Homo sapiens Monocyte differentiation antigen CD14 (B2R888)

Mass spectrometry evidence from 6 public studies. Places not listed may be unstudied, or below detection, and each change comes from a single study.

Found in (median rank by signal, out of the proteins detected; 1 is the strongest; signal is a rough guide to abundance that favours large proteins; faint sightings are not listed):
- kidney perfusate [no. 88 of 310 (1 study)]
- craniopharyngioma [no. 1100 of 5300 (1 study)]
- coronary artery smooth muscle cells [no. 2100 of 3800 (1 study)]
- gingival fibroblasts (Homo sapiens with Human alphaherpesvirus 1) [no. 3100 of 5200 (1 study)]

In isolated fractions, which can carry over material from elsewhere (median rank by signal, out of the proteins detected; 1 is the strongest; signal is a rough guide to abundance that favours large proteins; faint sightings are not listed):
- monocyte-derived macrophages, cell surface [no. 250 of 890 (1 study)]

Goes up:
- severe calcific aortic stenosis vs non-stenotic controls, in aortic valve tissue from human patients: 2.6x (n=9)
- HSV-1 infection 36 h vs 0 h, in human gingival fibroblasts cultured in vitro: 1.5x (n=3)
- HSV-1 infection 48 h vs 0 h, in human gingival fibroblasts cultured in vitro: 1.6x (n=3)
- HSV-1 infection 72 h vs 0 h, in human gingival fibroblasts cultured in vitro: 1.5x (n=3)

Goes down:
- interferon gamma (M1 polarisation) vs M-CSF-only control, in surface proteins of human monocyte-derived macrophages differentiated in culture from CD14+ blood monocytes: 3.5x (n=2)
- interleukin-4 (M2a polarisation) vs M-CSF-only control, in surface proteins of human monocyte-derived macrophages differentiated in culture from CD14+ blood monocytes: 28x (n=2)